**Tyrosine phosphosites in mouse primary CD4+ T cells 30 seconds after TCR cross-linking versus unstimulated**

Primary mouse CD4+ T cells, expanded for a few days in culture, were activated for 30 seconds by cross-linking biotinylated anti-CD3 and anti-CD4 antibodies with streptavidin, or left unstimulated. After digestion, phosphopeptides were captured sequentially on TiO2 beads and by phosphotyrosine immunoprecipitation and compared by label-free quantification.

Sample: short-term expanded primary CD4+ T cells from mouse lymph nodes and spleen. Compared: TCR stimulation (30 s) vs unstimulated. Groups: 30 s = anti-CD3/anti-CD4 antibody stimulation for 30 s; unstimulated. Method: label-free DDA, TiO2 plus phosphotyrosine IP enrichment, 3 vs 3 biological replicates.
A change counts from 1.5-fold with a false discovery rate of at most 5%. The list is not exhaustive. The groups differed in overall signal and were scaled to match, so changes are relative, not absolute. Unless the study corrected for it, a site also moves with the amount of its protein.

Of 79 phosphorylation sites tested, 9 were higher and 6 lower in “30 s” than in “unstimulated”.

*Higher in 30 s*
  Mapk3 Y205, Mitogen-activated protein kinase 3 [Q63844]	28-fold, 3/3 agree
  Cd3d Y149, T-cell surface glycoprotein CD3 delta chain [P04235]	18-fold, 2/2 agree
  Ubash3a Y9, Ubiquitin-associated and SH3 domain-containing protein A [Q3V3E1]	17-fold, 2/2 agree
  Cd3e Y181, T-cell surface glycoprotein CD3 epsilon chain [P22646]	14-fold, 3/3 agree
  Cbl Y672, E3 ubiquitin-protein ligase CBL [P22682]	12-fold, 2/2 agree
  Cd247 Y142, T-cell surface glycoprotein CD3 zeta chain [P24161]	7.4-fold, 3/3 agree
  Ptpn6 Y536, Tyrosine-protein phosphatase non-receptor type 6 [P29351]	3.2-fold, 3/3 agree
  Septin1 Y5, Septin-1 [P42209]	2.3-fold, 3/3 agree
  Mapk14 Y182, Mitogen-activated protein kinase 14 [P47811]	2.1-fold, 3/3 agree

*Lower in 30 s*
  Phb2 Y248, Prohibitin-2 [O35129]	3.7-fold, 2/2 agree
  Pgk1 Y196, Phosphoglycerate kinase 1 [P09411]	2.7-fold, 3/3 agree
  Gpx1 Y147, Glutathione peroxidase 1 [P11352]	2.4-fold, 3/3 agree
  Snrnp70 Y126, U1 small nuclear ribonucleoprotein 70 kDa [Q62376]	2.1-fold, 3/3 agree
  Shmt1 Y28, Serine hydroxymethyltransferase, cytosolic [P50431]	2.1-fold, 3/3 agree
  Cdk1 Y15, Cyclin-dependent kinase 1 [P11440]	1.8-fold, 3/3 agree

The ERK1 activation-loop tyrosine and CD3 ITAM tyrosines show the largest gains, together with sites on Ubash3a and Cbl, and the p38 alpha activation-loop tyrosine (Mapk14 Y182) rises modestly. Among the decreases are the inhibitory Y15 site of Cdk1 and sites on metabolic enzymes such as Pgk1 and Shmt1.